**5564860 RNA helicase in Aedes aegypti**

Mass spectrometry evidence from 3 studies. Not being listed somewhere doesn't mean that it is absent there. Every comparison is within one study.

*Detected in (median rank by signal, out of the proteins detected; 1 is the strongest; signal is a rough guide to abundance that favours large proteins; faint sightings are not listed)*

* testis (Aedes aegypti with Wolbachia pipientis) [#230 of 2400 (1 study)]
* Aag-2 cells [#270 of 1400 (1 study)]
* Aag-2 cells (Aedes aegypti with Chikungunya virus) [#260 of 1300 (1 study)]
* embryo (Aedes aegypti with Wolbachia pipientis) [#330 of 1000 (1 study)]
* larva [#550 of 860 (1 study)]